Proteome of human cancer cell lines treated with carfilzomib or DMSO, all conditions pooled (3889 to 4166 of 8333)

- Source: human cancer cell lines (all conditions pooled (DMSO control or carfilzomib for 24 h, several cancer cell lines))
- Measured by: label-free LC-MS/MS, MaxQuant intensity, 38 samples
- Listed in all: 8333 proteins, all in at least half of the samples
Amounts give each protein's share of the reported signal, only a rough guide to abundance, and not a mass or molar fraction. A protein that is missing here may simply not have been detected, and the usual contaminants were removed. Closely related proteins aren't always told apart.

3889. PYCARD, Apoptosis-associated speck-like protein containing a CARD: 21 ppm, seen in 35 of 38
3890. ATPAF1, ATP synthase mitochondrial F1 complex assembly factor 1: 21 ppm
3891. WDR62, WD repeat-containing protein 62: 21 ppm
3892. NT5DC3, 5'-nucleotidase domain-containing protein 3: 21 ppm
3893. TRIM27, Zinc finger protein RFP: 21 ppm
3894. AKT1, RAC-alpha serine/threonine-protein kinase: 21 ppm
3895. ACSS1, Acetyl-coenzyme A synthetase 2-like, mitochondrial: 21 ppm, seen in 37 of 38
3896. CLK3, Dual specificity protein kinase CLK3: 21 ppm
3897. RAB3D, Ras-related protein Rab-3D: 21 ppm
3898. NTHL1, Endonuclease III-like protein 1: 21 ppm
3899. GRK2, Beta-adrenergic receptor kinase 1: 21 ppm
3900. TAF6, Transcription initiation factor TFIID subunit 6: 21 ppm
3901. RPUSD2, Pseudouridylate synthase RPUSD2: 21 ppm
3902. ECSIT, Evolutionarily conserved signaling intermediate in Toll pathway, mitochondrial: 21 ppm
3903. SLC5A6, Sodium-dependent multivitamin transporter: 21 ppm
3904. POLD3, DNA polymerase delta subunit 3: 21 ppm
3905. MON1B, Vacuolar fusion protein MON1 homolog B: 21 ppm
3906. IKBKG, NF-kappa-B essential modulator: 21 ppm
3907. AMHR2, Anti-Muellerian hormone type-2 receptor: 21 ppm, seen in 26 of 38
3908. ARIH2, E3 ubiquitin-protein ligase ARIH2: 21 ppm
3909. PRKCA, Protein kinase C alpha type: 21 ppm
3910. WAC, WW domain-containing adapter protein with coiled-coil: 21 ppm
3911. USP16, Ubiquitin carboxyl-terminal hydrolase 16: 21 ppm
3912. DNAJB12, DnaJ homolog subfamily B member 12: 21 ppm
3913. PRKD2, Serine/threonine-protein kinase D2: 21 ppm
3914. LSM3, U6 snRNA-associated Sm-like protein LSm3: 21 ppm
3915. ZMYM4, Zinc finger MYM-type protein 4: 21 ppm
3916. POLR2L, DNA-directed RNA polymerases I, II, and III subunit RPABC5: 21 ppm
3917. NUDT2, Bis(5'-nucleosyl)-tetraphosphatase [asymmetrical]: 21 ppm
3918. FYTTD1, UAP56-interacting factor: 21 ppm
3919. KATNB1, Katanin p80 WD40 repeat-containing subunit B1: 21 ppm
3920. SRCAP, Helicase SRCAP: 21 ppm
3921. MAP7D3, MAP7 domain-containing protein 3: 21 ppm, seen in 34 of 38
3922. USP34, Ubiquitin carboxyl-terminal hydrolase 34: 21 ppm
3923. ZNHIT2, Zinc finger HIT domain-containing protein 2: 20 ppm
3924. ACOT8, Acyl-coenzyme A thioesterase 8: 20 ppm
3925. SQLE, Squalene monooxygenase: 20 ppm
3926. SH3KBP1, SH3 domain-containing kinase-binding protein 1: 20 ppm
3927. POLR1G, DNA-directed RNA polymerase I subunit RPA34: 20 ppm
3928. UBAP2, Ubiquitin-associated protein 2: 20 ppm
3929. EXOC8, Exocyst complex component 8: 20 ppm
3930. LRRC8C, Volume-regulated anion channel subunit LRRC8C: 20 ppm
3931. TMLHE, Trimethyllysine dioxygenase, mitochondrial: 20 ppm
3932. DMXL1, DmX-like protein 1: 20 ppm
3933. EHBP1, EH domain-binding protein 1: 20 ppm
3934. COQ9, Ubiquinone biosynthesis protein COQ9, mitochondrial: 20 ppm
3935. VTI1B, Vesicle transport through interaction with t-SNAREs homolog 1B: 20 ppm
3936. SMYD5, Protein-lysine N-trimethyltransferase SMYD5: 20 ppm
3937. SMC6, Structural maintenance of chromosomes protein 6: 20 ppm
3938. POLR3B, DNA-directed RNA polymerase III subunit RPC2: 20 ppm
3939. GMIP, GEM-interacting protein: 20 ppm
3940. CREBBP, CREB-binding protein: 20 ppm
3941. DOCK8, Dedicator of cytokinesis protein 8: 20 ppm
3942. TMEM68, DGAT1/2-independent enzyme synthesizing storage lipids: 20 ppm
3943. ELMO3, Engulfment and cell motility protein 3: 20 ppm, seen in 37 of 38
3944. LAGE3, EKC/KEOPS complex subunit LAGE3: 20 ppm
3945. ANPEP, Aminopeptidase N: 20 ppm
3946. SPINT1, Kunitz-type protease inhibitor 1: 20 ppm, seen in 37 of 38
3947. DDA1, DET1- and DDB1-associated protein 1: 20 ppm
3948. KIF13B, Kinesin-like protein KIF13B: 20 ppm
3949. MVK, Mevalonate kinase: 20 ppm
3950. HMGN4, High mobility group nucleosome-binding domain-containing protein 4: 20 ppm
3951. FUCA1, Tissue alpha-L-fucosidase: 20 ppm
3952. TMT1B, Thiol S-methyltransferase TMT1B: 20 ppm
3953. MGMT, Methylated-DNA--protein-cysteine methyltransferase: 20 ppm
3954. HERPUD1, Homocysteine-responsive endoplasmic reticulum-resident ubiquitin-like domain member 1 protein: 20 ppm, seen in 37 of 38
3955. REPS1, RalBP1-associated Eps domain-containing protein 1: 20 ppm
3956. MYL6B, Myosin light chain 6B: 20 ppm
3957. MLYCD, Malonyl-CoA decarboxylase, mitochondrial: 20 ppm
3958. IFRD2, Interferon-related developmental regulator 2: 20 ppm
3959. LYRM7, Complex III assembly factor LYRM7: 20 ppm
3960. DCAF7, DDB1- and CUL4-associated factor 7: 20 ppm
3961. FN3KRP, Ketosamine-3-kinase: 20 ppm
3962. STX7, Syntaxin-7: 20 ppm
3963. SERPINB13, Serpin B13: 20 ppm, seen in 36 of 38
3964. MIER1, Mesoderm induction early response protein 1: 20 ppm
3965. COG1, Conserved oligomeric Golgi complex subunit 1: 20 ppm
3966. LPIN1, Phosphatidate phosphatase LPIN1: 20 ppm
3967. GNG10, Guanine nucleotide-binding protein G(I)/G(S)/G(O) subunit gamma-10: 20 ppm
3968. LSM5, U6 snRNA-associated Sm-like protein LSm5: 20 ppm
3969. KDM5C, Lysine-specific demethylase 5C: 20 ppm
3970. PALLD, Palladin: 20 ppm, seen in 35 of 38
3971. ZNF622, Cytoplasmic 60S subunit biogenesis factor ZNF622: 20 ppm
3972. TIA1, Cytotoxic granule associated RNA binding protein TIA1: 20 ppm
3973. CERT1, Ceramide transfer protein: 20 ppm
3974. EI24, Etoposide-induced protein 2.4 homolog: 20 ppm
3975. UBE2G1, Ubiquitin-conjugating enzyme E2 G1: 20 ppm
3976. KANSL3, KAT8 regulatory NSL complex subunit 3: 20 ppm
3977. TLCD1, TLC domain-containing protein 1: 20 ppm
3978. ATOX1, Copper transport protein ATOX1: 20 ppm
3979. STBD1, Starch-binding domain-containing protein 1: 20 ppm
3980. GABARAPL2, Gamma-aminobutyric acid receptor-associated protein-like 2: 20 ppm
3981. LSM12, Protein LSM12: 20 ppm
3982. GRK6, G protein-coupled receptor kinase 6: 20 ppm
3983. BMPR2, Bone morphogenetic protein receptor type-2: 20 ppm, seen in 35 of 38
3984. DHTKD1, 2-oxoadipate dehydrogenase complex component E1: 20 ppm
3985. TIMM23/TIMM23B, Mitochondrial import inner membrane translocase subunit Tim23: 20 ppm
3986. TUBB2A, Tubulin beta-2A chain: 20 ppm
3987. WLS, Protein wntless homolog: 20 ppm
3988. NMES1, Normal mucosa of esophagus-specific gene 1 protein: 20 ppm, seen in 31 of 38
3989. RETREG2, Reticulophagy regulator 2: 20 ppm
3990. CHEK1, Serine/threonine-protein kinase Chk1: 20 ppm
3991. IKBKB, Inhibitor of nuclear factor kappa-B kinase subunit beta: 20 ppm
3992. NEMP1, Nuclear envelope integral membrane protein 1: 20 ppm
3993. POLB, DNA polymerase beta: 20 ppm
3994. MBLAC2, Acyl-coenzyme A thioesterase MBLAC2: 20 ppm
3995. GSK3B, Glycogen synthase kinase-3 beta: 20 ppm
3996. ABCC5, ATP-binding cassette sub-family C member 5: 20 ppm
3997. WIPF2, WAS/WASL-interacting protein family member 2: 20 ppm, seen in 36 of 38
3998. LRSAM1, E3 ubiquitin-protein ligase LRSAM1: 20 ppm
3999. FAT1, Protocadherin Fat 1: 20 ppm
4000. MNAT1, CDK-activating kinase assembly factor MAT1: 20 ppm
4001. SSU72, RNA polymerase II subunit A C-terminal domain phosphatase SSU72: 20 ppm
4002. CDH1, Cadherin-1: 20 ppm, seen in 36 of 38
4003. COL18A1, Collagen alpha-1(XVIII) chain: 20 ppm
4004. CLN6, Ceroid-lipofuscinosis neuronal protein 6: 20 ppm
4005. APOE, Apolipoprotein E: 20 ppm
4006. CCNH, Cyclin-H: 20 ppm
4007. STAM, Signal transducing adapter molecule 1: 20 ppm
4008. MGST2, Microsomal glutathione S-transferase 2: 20 ppm, seen in 34 of 38
4009. SLC44A1, Choline transporter-like protein 1: 20 ppm
4010. ARID4B, AT-rich interactive domain-containing protein 4B: 20 ppm
4011. SYNM, Synemin: 20 ppm
4012. ACTR1B, Beta-centractin: 19 ppm
4013. ARAF, Serine/threonine-protein kinase A-Raf: 19 ppm
4014. AGTPBP1, Cytosolic carboxypeptidase 1: 19 ppm
4015. MPHOSPH8, M-phase phosphoprotein 8: 19 ppm
4016. RASA2, Ras GTPase-activating protein 2: 19 ppm, seen in 37 of 38
4017. GOLGA1, Golgin subfamily A member 1: 19 ppm
4018. KIF1C, Kinesin-like protein KIF1C: 19 ppm
4019. HSPA2, Heat shock-related 70 kDa protein 2: 19 ppm, seen in 37 of 38
4020. CFAP298, Cilia- and flagella-associated protein 298: 19 ppm, seen in 37 of 38
4021. GCSH, Glycine cleavage system H protein, mitochondrial: 19 ppm, seen in 37 of 38
4022. HMCES, Abasic site processing protein HMCES: 19 ppm
4023. PIP4K2B, Phosphatidylinositol 5-phosphate 4-kinase type-2 beta: 19 ppm
4024. SCAP, Sterol regulatory element-binding protein cleavage-activating protein: 19 ppm
4025. SPTY2D1, Protein SPT2 homolog: 19 ppm
4026. NR2C2AP, Nuclear receptor 2C2-associated protein: 19 ppm
4027. ARID1B, AT-rich interactive domain-containing protein 1B: 19 ppm
4028. TTC12, Tetratricopeptide repeat protein 12: 19 ppm
4029. PACS1, Phosphofurin acidic cluster sorting protein 1: 19 ppm
4030. RABL6, Rab-like protein 6: 19 ppm
4031. PKP1, Plakophilin-1: 19 ppm
4032. TMTC3, Protein O-mannosyl-transferase TMTC3: 19 ppm
4033. PPP2R5C, Serine/threonine-protein phosphatase 2A 56 kDa regulatory subunit gamma isoform: 19 ppm
4034. POLR2K, DNA-directed RNA polymerases I, II, and III subunit RPABC4: 19 ppm
4035. ATP11A, Phospholipid-transporting ATPase IH: 19 ppm
4036. KIN, DNA/RNA-binding protein KIN17: 19 ppm
4037. COA7, Cytochrome c oxidase assembly factor 7: 19 ppm
4038. RBM6, RNA-binding protein 6: 19 ppm
4039. CMTM6, CKLF-like MARVEL transmembrane domain-containing protein 6: 19 ppm
4040. MED27, Mediator of RNA polymerase II transcription subunit 27: 19 ppm
4041. PARP14, Protein mono-ADP-ribosyltransferase PARP14: 19 ppm
4042. TAB1, TGF-beta-activated kinase 1 and MAP3K7-binding protein 1: 19 ppm
4043. EPCAM, Epithelial cell adhesion molecule: 19 ppm, seen in 37 of 38
4044. NUDCD3, NudC domain-containing protein 3: 19 ppm
4045. UBR7, Putative E3 ubiquitin-protein ligase UBR7: 19 ppm
4046. CBLB, E3 ubiquitin-protein ligase CBL-B: 19 ppm
4047. PQBP1, Polyglutamine-binding protein 1: 19 ppm
4048. COQ6, Ubiquinone biosynthesis monooxygenase COQ6, mitochondrial: 19 ppm
4049. NCKIPSD, NCK-interacting protein with SH3 domain: 19 ppm
4050. TUT4, Terminal uridylyltransferase 4: 19 ppm
4051. UBAC2, Ubiquitin-associated domain-containing protein 2: 19 ppm
4052. NQO2, Ribosyldihydronicotinamide dehydrogenase [quinone]: 19 ppm
4053. MAGEA1, Melanoma-associated antigen 1: 19 ppm, seen in 29 of 38
4054. KIDINS220, Kinase D-interacting substrate of 220 kDa: 19 ppm
4055. STRIP1, Striatin-interacting protein 1: 19 ppm
4056. EPN1, Epsin-1: 19 ppm
4057. GOLPH3L, Golgi phosphoprotein 3-like: 19 ppm
4058. LY75, Lymphocyte antigen 75: 19 ppm, seen in 37 of 38
4059. DCTD, Deoxycytidylate deaminase: 19 ppm
4060. CTSZ, Cathepsin Z: 19 ppm
4061. RABAC1, Prenylated Rab acceptor protein 1: 19 ppm
4062. SMN1, Survival motor neuron protein: 19 ppm
4063. GPR108, Protein GPR108: 19 ppm
4064. MCM3AP, Germinal-center associated nuclear protein: 19 ppm
4065. YAP1, Transcriptional coactivator YAP1: 19 ppm, seen in 33 of 38
4066. MT-ND2, NADH-ubiquinone oxidoreductase chain 2: 19 ppm
4067. HID1, Protein HID1: 19 ppm
4068. RMND1, Required for meiotic nuclear division protein 1 homolog: 19 ppm
4069. CA1, Carbonic anhydrase 1: 19 ppm
4070. ORC5, Origin recognition complex subunit 5: 19 ppm
4071. MGME1, Mitochondrial genome maintenance exonuclease 1: 19 ppm
4072. NOTCH2, Neurogenic locus notch homolog protein 2: 19 ppm
4073. ADAM15, Disintegrin and metalloproteinase domain-containing protein 15: 19 ppm
4074. ARFGAP3, ADP-ribosylation factor GTPase-activating protein 3: 19 ppm
4075. COMMD4, COMM domain-containing protein 4: 19 ppm
4076. TBC1D10B, TBC1 domain family member 10B: 19 ppm
4077. ZFP91, E3 ubiquitin-protein ligase ZFP91: 19 ppm
4078. RNF126, E3 ubiquitin-protein ligase RNF126: 19 ppm
4079. DPH1, 2-(3-amino-3-carboxypropyl)histidine synthase subunit 1: 19 ppm
4080. FLYWCH2, FLYWCH family member 2: 19 ppm
4081. RABGAP1L, Rab GTPase-activating protein 1-like: 19 ppm
4082. HEBP1, Heme-binding protein 1: 19 ppm
4083. GTF2E1, General transcription factor IIE subunit 1: 19 ppm
4084. CENPV, Centromere protein V: 19 ppm
4085. LMBR1, Limb region 1 protein homolog: 19 ppm
4086. FAM169A, Soluble lamin-associated protein of 75 kDa: 19 ppm, seen in 37 of 38
4087. SRA1, Steroid receptor RNA activator 1: 18 ppm
4088. TSTD1, Thiosulfate:glutathione sulfurtransferase: 18 ppm
4089. TDRKH, Tudor and KH domain-containing protein: 18 ppm
4090. PKMYT1, Membrane-associated tyrosine- and threonine-specific cdc2-inhibitory kinase: 18 ppm
4091. INPP5D, Phosphatidylinositol 3,4,5-trisphosphate 5-phosphatase 1: 18 ppm
4092. SPECC1, Cytospin-B: 18 ppm
4093. RHBDD2, Rhomboid domain-containing protein 2: 18 ppm
4094. INTS2, Integrator complex subunit 2: 18 ppm
4095. FYCO1, FYVE and coiled-coil domain-containing protein 1: 18 ppm
4096. CCNDBP1, Cyclin-D1-binding protein 1: 18 ppm
4097. AGMAT, Guanidino acid hydrolase, mitochondrial: 18 ppm, seen in 33 of 38
4098. SNAPIN, SNARE-associated protein Snapin: 18 ppm
4099. FBXW5, F-box/WD repeat-containing protein 5: 18 ppm, seen in 34 of 38
4100. TOX4, TOX high mobility group box family member 4: 18 ppm
4101. MBOAT2, Membrane-bound glycerophospholipid O-acyltransferase 2: 18 ppm
4102. CEP55, Centrosomal protein of 55 kDa: 18 ppm
4103. PTPN2, Tyrosine-protein phosphatase non-receptor type 2: 18 ppm
4104. PEX13, Peroxisomal membrane protein PEX13: 18 ppm
4105. C1D, Nuclear nucleic acid-binding protein C1D: 18 ppm
4106. SMG5, Nonsense-mediated mRNA decay factor SMG5: 18 ppm
4107. NFXL1, NF-X1-type zinc finger protein NFXL1: 18 ppm
4108. UGGT2, UDP-glucose:glycoprotein glucosyltransferase 2: 18 ppm
4109. MAEA, E3 ubiquitin-protein transferase MAEA: 18 ppm
4110. ZZEF1, Zinc finger ZZ-type and EF-hand domain-containing protein 1: 18 ppm
4111. GTF2H2C/GTF2H2, General transcription factor IIH subunit 2-like protein: 18 ppm
4112. ZNG1A/ZNG1B/ZNG1E/…, Zinc-regulated GTPase metalloprotein activator 1A: 18 ppm
4113. DNAJC16, DnaJ homolog subfamily C member 16: 18 ppm
4114. INTS11, Integrator complex subunit 11: 18 ppm
4115. RIOK1, Serine/threonine-protein kinase RIO1: 18 ppm
4116. AFF4, AF4/FMR2 family member 4: 18 ppm
4117. VPS39, Vam6/Vps39-like protein: 18 ppm
4118. CHMP7, Charged multivesicular body protein 7: 18 ppm
4119. DICER1, Endoribonuclease Dicer: 18 ppm
4120. CTDSPL2, CTD small phosphatase-like protein 2: 18 ppm
4121. SETD1B, Histone-lysine N-methyltransferase SETD1B: 18 ppm
4122. CASP10, Caspase-10: 18 ppm, seen in 33 of 38
4123. FTL, Ferritin light chain: 18 ppm
4124. STX18, Syntaxin-18: 18 ppm
4125. CDC34, Ubiquitin-conjugating enzyme E2 R1: 18 ppm
4126. MPDZ, Multiple PDZ domain protein: 18 ppm
4127. SDC4, Syndecan-4: 18 ppm, seen in 31 of 38
4128. USP22, Ubiquitin carboxyl-terminal hydrolase 22: 18 ppm
4129. APOBEC3G, DNA dC->dU-editing enzyme APOBEC-3G: 18 ppm
4130. NOA1, Nitric oxide-associated protein 1: 18 ppm
4131. GPR107, Protein GPR107: 18 ppm
4132. DAXX, Death domain-associated protein 6: 18 ppm
4133. ALG3, Dol-P-Man:Man(5)GlcNAc(2)-PP-Dol alpha-1,3-mannosyltransferase: 18 ppm
4134. UBE2A, Ubiquitin-conjugating enzyme E2 A: 18 ppm
4135. ZC3H13, Zinc finger CCCH domain-containing protein 13: 18 ppm
4136. CHEK2, Serine/threonine-protein kinase Chk2: 18 ppm
4137. KIF3B, Kinesin-like protein KIF3B: 18 ppm
4138. SLC35F2, Solute carrier family 35 member F2: 18 ppm
4139. ARFGAP2, ADP-ribosylation factor GTPase-activating protein 2: 18 ppm
4140. ME3, NADP-dependent malic enzyme, mitochondrial: 18 ppm
4141. TBC1D13, TBC1 domain family member 13: 18 ppm
4142. PKN3, Serine/threonine-protein kinase N3: 18 ppm
4143. TRPV2, Transient receptor potential cation channel subfamily V member 2: 18 ppm, seen in 33 of 38
4144. FXN, Frataxin, mitochondrial: 18 ppm
4145. NAA20, N-alpha-acetyltransferase 20: 18 ppm
4146. RBMX2, RNA-binding motif protein, X-linked 2: 18 ppm
4147. EGLN1, Egl nine homolog 1: 18 ppm
4148. PDCD2L, Programmed cell death protein 2-like: 18 ppm
4149. FERMT1, Fermitin family homolog 1: 18 ppm, seen in 36 of 38
4150. I3L4J1, vesicle-fusing ATPase: 18 ppm
4151. OCLN, Occludin: 18 ppm, seen in 33 of 38
4152. TXN2, Thioredoxin, mitochondrial: 18 ppm
4153. AGRN, Agrin: 18 ppm
4154. MCM10, Protein MCM10 homolog: 18 ppm
4155. PTP4A1, Protein tyrosine phosphatase type IVA 1: 18 ppm
4156. CHMP2B, Charged multivesicular body protein 2b: 18 ppm
4157. CNOT7, CCR4-NOT transcription complex subunit 7: 18 ppm
4158. HAUS5, HAUS augmin-like complex subunit 5: 18 ppm
4159. TUT1, Speckle targeted PIP5K1A-regulated poly(A) polymerase: 18 ppm
4160. B4GALT3, Beta-1,4-galactosyltransferase 3: 18 ppm
4161. BCAS3, BCAS3 microtubule associated cell migration factor: 18 ppm
4162. GTF2B, Transcription initiation factor IIB: 18 ppm
4163. CACTIN, Splicing factor Cactin: 18 ppm
4164. WASL, Actin nucleation-promoting factor WASL: 18 ppm, seen in 33 of 38
4165. ANKRD17, Ankyrin repeat domain-containing protein 17: 18 ppm
4166. PIGO, GPI ethanolamine phosphate transferase 3, catalytic subunit: 18 ppm